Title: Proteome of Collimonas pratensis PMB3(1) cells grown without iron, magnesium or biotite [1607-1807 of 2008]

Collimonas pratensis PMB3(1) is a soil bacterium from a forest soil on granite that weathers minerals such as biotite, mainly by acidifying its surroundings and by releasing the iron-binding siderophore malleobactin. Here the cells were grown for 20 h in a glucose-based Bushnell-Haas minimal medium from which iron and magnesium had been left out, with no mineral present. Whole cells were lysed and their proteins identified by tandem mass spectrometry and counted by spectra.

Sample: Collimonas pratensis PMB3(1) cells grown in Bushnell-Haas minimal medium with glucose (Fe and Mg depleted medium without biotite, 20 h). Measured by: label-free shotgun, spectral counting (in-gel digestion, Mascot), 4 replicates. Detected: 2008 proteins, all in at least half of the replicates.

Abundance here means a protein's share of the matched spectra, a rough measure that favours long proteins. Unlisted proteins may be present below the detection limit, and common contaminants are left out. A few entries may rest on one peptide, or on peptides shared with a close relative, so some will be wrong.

* L-methionine/D-methionine ABC transporter ATP binding subunit (COLLI_v1_240005): 54 ppm
* UDP-N-acetylenolpyruvoylglucosamine reductase (COLLI_v1_20242): 54 ppm
* nonspecific DNA-binding protein YbiB (COLLI_v1_20076): 54 ppm, detected in 3 of 4
* glycine betaine ABC transporter ATP binding subunit YehX (COLLI_v1_560093): 51 ppm, detected in 2 of 4
* Type IV pilus assembly ATPase PilB (COLLI_v1_550005): 49 ppm, detected in 3 of 4
* Ferric iron ABC transporter, iron-binding protein (COLLI_v1_500034): 49 ppm, detected in 3 of 4
* DNA-binding transcriptional dual regulator Fur (COLLI_v1_540035): 49 ppm
* L-arabinolactonase (COLLI_v1_260302): 49 ppm, detected in 3 of 4
* membrane protein of unknown function (COLLI_v1_10121): 49 ppm, detected in 3 of 4
* p-aminobenzoate N-oxygenase AurF family protein (COLLI_v1_200031): 49 ppm, detected in 3 of 4
* Binding--dependent transport system inner membrane component family protein (COLLI_v1_260053): 49 ppm
* NADP(+)-dependent succinate-semialdehyde dehydrogenase (COLLI_v1_470031): 49 ppm
* Holliday junction branch migration complex subunit RuvA (COLLI_v1_10001): 49 ppm, detected in 3 of 4
* Bacterial regulatory helix-turn-helix, lysR family protein (COLLI_v1_130105): 48 ppm, detected in 3 of 4
* putative oxidoreductase YhiN (COLLI_v1_20073): 48 ppm, detected in 3 of 4
* S-formylglutathione hydrolase FrmB (COLLI_v1_180077): 48 ppm, detected in 3 of 4
* Putative LysR family transcriptional regulator (COLLI_v1_190072): 48 ppm, detected in 3 of 4
* HipA N-terminal domain protein (COLLI_v1_200114): 48 ppm, detected in 3 of 4
* Magnesium transport protein CorA (COLLI_v1_10084): 48 ppm, detected in 3 of 4
* DNA-binding dual transcriptional regulator OmpR (COLLI_v1_170064): 47 ppm, detected in 3 of 4
* 3-hydroxyisobutyrate dehydrogenase (COLLI_v1_140008): 47 ppm, detected in 3 of 4
* 7-cyano-7-deazaguanine synthase (COLLI_v1_460309): 47 ppm, detected in 3 of 4
* Nicotinamidase (COLLI_v1_400098): 47 ppm, detected in 3 of 4
* maltose ABC transporter ATP binding subunit (COLLI_v1_170059): 47 ppm, detected in 3 of 4
* 16S rRNA 2\'-O-ribose C1402 methyltransferase (COLLI_v1_460132): 47 ppm, detected in 3 of 4
* diaminopimelate epimerase (COLLI_v1_460293): 47 ppm
* Putative molybdopterin binding domain protein (COLLI_v1_70073): 47 ppm, detected in 3 of 4
* Outer membrane component of tripartite multidrug resistance system (COLLI_v1_680070): 47 ppm, detected in 3 of 4
* Putative transmembrane protein (COLLI_v1_210002): 47 ppm, detected in 3 of 4
* Small ribosomal subunit biogenesis GTPase RsgA (COLLI_v1_20253): 47 ppm, detected in 3 of 4
* Alpha-ketoglutaric semialdehyde dehydrogenase 2 (COLLI_v1_200046): 47 ppm, detected in 3 of 4
* YXWGXW repeat family protein (COLLI_v1_470051): 47 ppm, detected in 3 of 4
* Binding--dependent transport system inner membrane component family protein (COLLI_v1_30015): 45 ppm, detected in 3 of 4
* Bacterial regulatory helix-turn-helix, lysR family protein (COLLI_v1_180067): 45 ppm, detected in 3 of 4
* DJ-1/PfpI family protein (COLLI_v1_210105): 45 ppm, detected in 3 of 4
* 3-ketoacyl-CoA thiolase (COLLI_v1_270082): 45 ppm, detected in 3 of 4
* ABC-2 type transporter family protein (COLLI_v1_180105): 45 ppm, detected in 3 of 4
* Phosphatase 2C family protein (COLLI_v1_200308): 45 ppm, detected in 3 of 4
* Phosphopantetheine attachment site family protein (COLLI_v1_200028): 45 ppm, detected in 3 of 4
* tRNA Cm32/Um32 methyltransferase (COLLI_v1_180005): 45 ppm, detected in 3 of 4
* conserved protein of unknown function (COLLI_v1_200027): 45 ppm, detected in 3 of 4
* Transcriptional regulator, TetR family (COLLI_v1_190080): 45 ppm, detected in 3 of 4
* CmlA_N domain-containing protein (COLLI_v1_380002): 45 ppm, detected in 3 of 4
* conserved exported protein of unknown function (COLLI_v1_100044): 45 ppm, detected in 3 of 4
* conserved protein of unknown function (COLLI_v1_210042): 45 ppm, detected in 3 of 4
* Bacterial regulatory s, tetR family protein (COLLI_v1_400084): 45 ppm, detected in 3 of 4
* conserved protein of unknown function (COLLI_v1_470052): 45 ppm, detected in 3 of 4
* Alpha/beta hydrolase fold family protein (COLLI_v1_550086): 45 ppm, detected in 3 of 4
* Acyl-CoA thioester hydrolase YciA (COLLI_v1_550077): 45 ppm, detected in 3 of 4
* iron-sulfur cluster insertion protein ErpA (COLLI_v1_550049): 45 ppm, detected in 3 of 4
* RNA polymerase sigma factor, sigma-70 family protein (COLLI_v1_500057): 45 ppm, detected in 3 of 4
* ATP-dependent protease La domain protein (COLLI_v1_500018): 45 ppm, detected in 3 of 4
* peptidyl-tRNA hydrolase (COLLI_v1_500009): 45 ppm, detected in 3 of 4
* Bacterial regulatory s, tetR family protein (COLLI_v1_490134): 45 ppm, detected in 3 of 4
* conserved exported protein of unknown function (COLLI_v1_90007): 45 ppm, detected in 3 of 4
* transposase (COLLI_v1_490101): 45 ppm, detected in 3 of 4
* FolM Alternative dihydrofolate reductase 1 (COLLI_v1_470055): 45 ppm, detected in 3 of 4
* intermembrane phospholipid transport system, integral membrane subunit MlaE (COLLI_v1_490107): 45 ppm, detected in 3 of 4
* Phosphatidylethanolamine-binding family protein (COLLI_v1_170006): 45 ppm, detected in 3 of 4
* conserved protein of unknown function (COLLI_v1_470011): 45 ppm, detected in 3 of 4
* Sulfate transporter family protein (COLLI_v1_680065): 45 ppm, detected in 3 of 4
* all-trans-octaprenyl-diphosphate synthase (COLLI_v1_550003): 45 ppm, detected in 2 of 4
* Bacterial transcriptional regulator family protein (COLLI_v1_400088): 44 ppm, detected in 3 of 4
* Bacterial regulatory helix-turn-helix, lysR family protein (COLLI_v1_630004): 44 ppm, detected in 3 of 4
* Uncharacterized monothiol glutaredoxin ycf64-like (COLLI_v1_540081): 44 ppm, detected in 3 of 4
* Phosphoserine phosphatase (COLLI_v1_540018): 44 ppm, detected in 3 of 4
* Biosynthetic peptidoglycan transglycosylase (COLLI_v1_10083): 44 ppm, detected in 3 of 4
* Endonuclease/Exonuclease/phosphatase family protein (COLLI_v1_500054): 44 ppm, detected in 3 of 4
* Glycosyl transferase 8 C-terminal family protein (COLLI_v1_20092): 44 ppm, detected in 3 of 4
* Sigma-fimbriae chaperone protein (COLLI_v1_180088): 44 ppm, detected in 3 of 4
* tRNA preQ1(34) S-adenosylmethionine ribosyltransferase-isomerase (COLLI_v1_10056): 44 ppm, detected in 3 of 4
* xylose ABC transporter periplasmic binding protein (COLLI_v1_40027): 43 ppm, detected in 3 of 4
* Flp/Fap pilin component family protein (COLLI_v1_10160): 43 ppm, detected in 3 of 4
* Bacterial regulatory helix-turn-helix, lysR family protein (COLLI_v1_20263): 43 ppm, detected in 3 of 4
* conserved protein of unknown function (COLLI_v1_200361): 43 ppm, detected in 3 of 4
* Delta(1)-pyrroline-2-carboxylate reductase 2 (COLLI_v1_640037): 43 ppm, detected in 3 of 4
* D-alanyl-D-alanine carboxypeptidase (COLLI_v1_670022): 43 ppm, detected in 3 of 4
* Metallo-beta-lactamase superfamily protein (COLLI_v1_100047): 43 ppm, detected in 3 of 4
* protein of unknown function (COLLI_v1_370018): 43 ppm, detected in 3 of 4
* tRNA pseudouridine(55) synthase (COLLI_v1_620025): 43 ppm, detected in 3 of 4
* 2-C-methyl-D-erythritol 2,4-cyclodiphosphate synthase (COLLI_v1_200280): 43 ppm, detected in 3 of 4
* Amino ABC transporter, permease, 3-TM region, His/Glu/Gln/Arg/opine family domain protein (COLLI_v1_260096): 43 ppm, detected in 3 of 4
* selenocysteine synthase (COLLI_v1_10124): 43 ppm, detected in 3 of 4
* Sensor protein (COLLI_v1_410082): 43 ppm, detected in 3 of 4
* 4-carboxymuconolactone decarboxylase domain/alkylhydroperoxidase AhpD family core domain protein (COLLI_v1_200006): 43 ppm, detected in 3 of 4
* Uracil phosphoribosyltransferase (COLLI_v1_240043): 43 ppm, detected in 3 of 4
* Putative transmembrane protein (COLLI_v1_200284): 43 ppm, detected in 3 of 4
* ABC-type nitrate/sulfonate/bicarbonate transport systems, periplasmic components (COLLI_v1_180021): 43 ppm
* Putative membrane protein (COLLI_v1_10016): 43 ppm
* Regulatory protein RecX (COLLI_v1_520004): 43 ppm, detected in 3 of 4
* multidrug efflux pump RND permease subunit MdtB (COLLI_v1_270019): 43 ppm
* phosphatidylglycerophosphate synthase (COLLI_v1_130004): 43 ppm
* DNA-binding transcriptional dual regulator Lrp (COLLI_v1_380028): 43 ppm
* Cytochrome c-554(548) (COLLI_v1_170263): 43 ppm
* posphoenolpyruvate synthetase regulatory protein (COLLI_v1_260263): 43 ppm
* Glyoxalase-like domain protein (COLLI_v1_170211): 43 ppm
* sulfate/thiosulfate ABC transporter periplasmic binding protein Sbp (COLLI_v1_70087): 43 ppm
* conserved protein of unknown function (COLLI_v1_260338): 43 ppm
* Glutathione S-transferase, N-terminal domain protein (COLLI_v1_180168): 43 ppm
* 2-methyl-aconitate isomerase (COLLI_v1_300001): 43 ppm
* Periplasmic binding s and sugar binding domain of LacI family protein (COLLI_v1_10041): 43 ppm
* Bacterial extracellular solute-binding s, 3 family protein (COLLI_v1_400078): 43 ppm
* geranyl diphosphate/farnesyl diphosphate synthase (COLLI_v1_10027): 43 ppm
* phosphatidylglycerophosphatase A (COLLI_v1_670028): 43 ppm
* 5-keto-2-deoxygluconokinase / uncharacterized domain (COLLI_v1_200126): 43 ppm
* D-malate/3-isopropylmalate dehydrogenase (decarboxylating) (COLLI_v1_470032): 43 ppm
* Lipoprotein-releasing system transmembrane protein LolC (COLLI_v1_70050): 43 ppm, detected in 3 of 4
* conserved exported protein of unknown function (COLLI_v1_260340): 42 ppm, detected in 2 of 4
* Protein YtsP (COLLI_v1_430003): 41 ppm
* Aspartate carbamoyltransferase (COLLI_v1_380021): 41 ppm, detected in 3 of 4
* putative coproporphyrinogen-III oxidase-like protein YggW (COLLI_v1_200245): 41 ppm, detected in 3 of 4
* Binding--dependent transport system inner membrane component family protein (COLLI_v1_30016): 41 ppm
* conserved exported protein of unknown function (COLLI_v1_560106): 41 ppm, detected in 3 of 4
* Polymyxin resistance protein ArnT, undecaprenyl phosphate-alpha-L-Ara4N transferase (COLLI_v1_180035): 41 ppm
* diguanylate cyclase (GGDEF domain) with PAS/PAC sensor (COLLI_v1_550042): 41 ppm
* S-adenosyl-L-methionine-dependent methyltransferase family protein (COLLI_v1_470056): 41 ppm
* K(+) : H(+) antiporter KefC (COLLI_v1_470059): 41 ppm, detected in 3 of 4
* conserved exported protein of unknown function (COLLI_v1_270104): 41 ppm
* Acetyltransferase domain protein (COLLI_v1_570024): 41 ppm
* Amino ABC transporter, permease, 3-TM region, His/Glu/Gln/Arg/opine family domain protein (COLLI_v1_20018): 41 ppm, detected in 3 of 4
* molybdopterin adenylyltransferase (COLLI_v1_100049): 41 ppm
* putative nicotinate-nucleotide pyrophosphorylase [carboxylating] (COLLI_v1_570057): 40 ppm, detected in 3 of 4
* Cytochrome oxidase biogenesis protein Surf1, facilitates heme A insertion (COLLI_v1_560075): 40 ppm, detected in 3 of 4
* conserved protein of unknown function (COLLI_v1_140029): 40 ppm, detected in 3 of 4
* Glyoxylase-like metal-dependent hydrolase (Beta-lactamase superfamily II) (COLLI_v1_460009): 40 ppm, detected in 3 of 4
* hydrolase, alpha/beta fold family (COLLI_v1_410103): 40 ppm, detected in 3 of 4
* L-serine/L-threonine ammonia-lyase (COLLI_v1_460012): 34 ppm, detected in 2 of 4
* General secretion pathway protein M (COLLI_v1_460271): 34 ppm, detected in 2 of 4
* Protoporphyrinogen IX oxidase (COLLI_v1_540046): 32 ppm, detected in 3 of 4
* 3-octaprenyl-4-hydroxybenzoate decarboxylase (COLLI_v1_270022): 32 ppm, detected in 3 of 4
* betaine aldehyde dehydrogenase (COLLI_v1_280044): 32 ppm, detected in 3 of 4
* protein of unknown function (COLLI_v1_550057): 32 ppm
* Isochorismatase (COLLI_v1_190001): 32 ppm, detected in 3 of 4
* conserved protein of unknown function (COLLI_v1_20208): 32 ppm
* Lipid A biosynthesis lauroyl acyltransferase (COLLI_v1_460294): 32 ppm, detected in 3 of 4
* HTH-type transcriptional regulator GbpR (COLLI_v1_260304): 32 ppm, detected in 3 of 4
* EVE domain protein (COLLI_v1_20034): 32 ppm, detected in 3 of 4
* 4-(cytidine 5\'-diphospho)-2-C-methyl-D-erythritol kinase (COLLI_v1_500012): 32 ppm, detected in 3 of 4
* O-antigen ligase (COLLI_v1_20087): 32 ppm, detected in 3 of 4
* Dihydrofolate reductase (COLLI_v1_260070): 32 ppm
* Excinuclease ATPase subunit domain protein (COLLI_v1_460020): 32 ppm
* TRAP transporter, DctM subunit (COLLI_v1_200395): 32 ppm, detected in 3 of 4
* Transcriptional regulatory protein TctD (COLLI_v1_530004): 32 ppm, detected in 3 of 4
* DNA polymerase III delta subunit (COLLI_v1_540044): 32 ppm, detected in 3 of 4
* Putative transmembrane protein (COLLI_v1_490188): 32 ppm
* 6-carboxy-5,6,7,8-tetrahydropterin synthase (COLLI_v1_260124): 32 ppm, detected in 3 of 4
* Cell division protein FtsX (COLLI_v1_490191): 32 ppm, detected in 3 of 4
* Histidine triad (HIT) protein (COLLI_v1_500029): 32 ppm
* Homogentisate 1,2-dioxygenase (COLLI_v1_20265): 32 ppm
* CorA-like Mg2+ transporter family protein (COLLI_v1_200242): 32 ppm, detected in 3 of 4
* putative oxidoreductase YdgJ (COLLI_v1_260104): 32 ppm, detected in 3 of 4
* Leader peptidase / N-methyltransferase (COLLI_v1_550007): 32 ppm, detected in 3 of 4
* 3-oxoacyl-[acyl-carrier-protein] reductase FabG (COLLI_v1_200167): 32 ppm, detected in 3 of 4
* conserved protein of unknown function (COLLI_v1_490183): 32 ppm, detected in 3 of 4
* Myo-inositol 2-dehydrogenase (COLLI_v1_200132): 32 ppm
* FOG: Ankyrin repeat (COLLI_v1_180047): 32 ppm, detected in 3 of 4
* conserved exported protein of unknown function (COLLI_v1_400003): 32 ppm, detected in 3 of 4
* Outer membrane protein A precursor (COLLI_v1_690024): 32 ppm, detected in 3 of 4
* Receptor ligand binding region family protein (COLLI_v1_490202): 32 ppm, detected in 3 of 4
* conserved exported protein of unknown function (COLLI_v1_560026): 32 ppm, detected in 3 of 4
* Putative tfp pilus assembly protein FimV (COLLI_v1_460313): 32 ppm
* Patatin-like phospholipase family protein (COLLI_v1_270041): 32 ppm, detected in 3 of 4
* Receptor ligand binding region family protein (COLLI_v1_740017): 32 ppm, detected in 3 of 4
* conserved protein of unknown function (COLLI_v1_170213): 32 ppm, detected in 3 of 4
* mRNA interferase RelE/StbE (COLLI_v1_90028): 32 ppm, detected in 3 of 4
* putative intracellular septation protein A (COLLI_v1_180110): 32 ppm
* Cell division protein BolA (COLLI_v1_180109): 32 ppm
* Phytoene desaturase, pro-zeta-carotene producing (COLLI_v1_180049): 32 ppm
* MerR regulatory family protein (COLLI_v1_460010): 32 ppm, detected in 3 of 4
* Methyltransferase family protein (COLLI_v1_460134): 32 ppm, detected in 3 of 4
* conserved protein of unknown function (COLLI_v1_460169): 32 ppm, detected in 3 of 4
* putative amidotransferase (COLLI_v1_460182): 32 ppm, detected in 3 of 4
* RNA polymerase, sigma 54 (sigma N) factor (COLLI_v1_490063): 32 ppm, detected in 3 of 4
* conserved protein of unknown function (COLLI_v1_70074): 32 ppm
* branched chain amino acid/phenylalanine ABC transporter ATP binding subunit LivF (COLLI_v1_380014): 32 ppm, detected in 3 of 4
* NADPH-dependent FMN reductase family protein (COLLI_v1_130056): 32 ppm, detected in 3 of 4
* CopC domain-containing protein (COLLI_v1_420051): 32 ppm
* putative nucleoid-associated protein YbaB (COLLI_v1_130076): 32 ppm
* glutamyl-tRNA reductase (COLLI_v1_540094): 32 ppm
* Segregation and condensation protein A (COLLI_v1_630035): 32 ppm, detected in 3 of 4
* SMP-30/Gluconolaconase/LRE-like region family protein (COLLI_v1_400019): 32 ppm
* Putative diheme cytochrome c-553 (COLLI_v1_130084): 32 ppm, detected in 3 of 4
* XdhC and CoxI family protein (COLLI_v1_130085): 32 ppm, detected in 3 of 4
* SnoaL-like domain protein (COLLI_v1_130017): 32 ppm, detected in 3 of 4
* YceI-like domain protein (COLLI_v1_300025): 32 ppm, detected in 3 of 4
* Undecaprenyl-phosphate glucose phosphotransferase (COLLI_v1_200068): 32 ppm
* Alternative cytochrome c oxidase polypeptide CoxM (COLLI_v1_210024): 32 ppm, detected in 3 of 4
* Toxin-activating lysine-acyltransferase (COLLI_v1_220043): 31 ppm, detected in 3 of 4
* Guanosine import ATP-binding protein NupO (COLLI_v1_410126): 31 ppm, detected in 3 of 4
* ABC-type multidrug transport system, ATPase component (COLLI_v1_490112): 31 ppm, detected in 3 of 4
* Ferrichrome-iron receptor (COLLI_v1_220013): 31 ppm, detected in 3 of 4
* YcaO-like family protein (COLLI_v1_40018): 31 ppm, detected in 3 of 4
* Alpha/beta hydrolase fold family protein (COLLI_v1_210039): 31 ppm, detected in 3 of 4
* Thioesterase superfamily protein (COLLI_v1_210069): 31 ppm, detected in 3 of 4
* conserved membrane protein of unknown function (COLLI_v1_350003): 31 ppm, detected in 3 of 4
* Lipid-A-disaccharide synthase (COLLI_v1_260267): 31 ppm, detected in 3 of 4
* Pyridoxamine 5\'-phosphate oxidase, FMN-binding family protein (COLLI_v1_210049): 31 ppm, detected in 3 of 4
* GDP-mannose 4,6-dehydratase (COLLI_v1_280079): 31 ppm, detected in 3 of 4
* Ribose import ATP-binding protein RbsA (COLLI_v1_460211): 31 ppm, detected in 3 of 4
* Short chain dehydrogenase family protein (COLLI_v1_200109): 31 ppm, detected in 3 of 4
* Putative stomatin/prohibitin-family membrane protease subunit aq_911 (COLLI_v1_210037): 31 ppm, detected in 3 of 4